# T03F6.3 – Glucosamine-6-phosphate deaminase in Caenorhabditis elegans

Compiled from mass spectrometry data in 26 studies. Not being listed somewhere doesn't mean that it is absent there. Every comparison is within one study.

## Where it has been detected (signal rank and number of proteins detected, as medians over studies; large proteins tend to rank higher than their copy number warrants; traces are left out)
- intestine — #710 of 2100 (1 study)
- dauer larva — #860 of 3100 (1 study)
- whole body — #1100 of 5100 (9 studies, middle half 960 to 1400)
- gonad — #1000 of 2500 (1 study)
- gravid adult — #1200 of 3400 (1 study)
- whole animal — #1500 of 4700 (4 studies, 1300 to 1900)
- whole organism — #1500 of 4100 (6 studies, 800 to 1800)
- larva — #1600 of 3300 (1 study)
- L4 larva — #2600 of 6000 (1 study)
- young adult — #2500 of 5200 (2 studies)

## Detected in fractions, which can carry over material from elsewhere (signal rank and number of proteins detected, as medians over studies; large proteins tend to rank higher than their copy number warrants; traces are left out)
- whole-animal lysate, soluble fraction — #980 of 4000 (1 study)

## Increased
- adult day 10 vs adult day 1 [single whole adult Caenorhabditis elegans worms]: 1.6-fold (n=10)
- adult day 5 vs adult day 1 [single whole adult Caenorhabditis elegans worms]: 4.2-fold (n=11)
- day 5 vs day 1 of adulthood, wild type [whole adult C. elegans worms]: 2.4-fold (n=4)
- daf-2(e1370) vs wild type, both at day 15 of adulthood [whole adult C. elegans worms]: 2.8-fold (n=4)

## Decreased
- adult day 10 vs adult day 5 [single whole adult Caenorhabditis elegans worms]: 2.7-fold (n=10)
- L3 larvae (exiting dauer) vs dauer larvae [whole daf-2(e1370) mutant Caenorhabditis elegans larvae]: 5.2-fold (n=3)
- ncl-1 RNAi vs control RNAi at adult day 2 [whole adult Caenorhabditis elegans worms fed E. coli HT115]: 1.9-fold (n=5)
- ncl-1 RNAi vs control RNAi at adult day 6 [whole adult Caenorhabditis elegans worms fed E. coli HT115]: 1.8-fold (n=5)
- 200 µg/mL silica nanoparticles vs water mock control [whole 4-day-old adult Caenorhabditis elegans EG1285 unc-47p::GFP GABAergic reporter worms]: 2-fold (n=6)

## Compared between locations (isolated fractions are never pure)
- gonad vs intestine, tissue pooled from five worms [Caenorhabditis elegans]: 1.8-fold lower (n=4)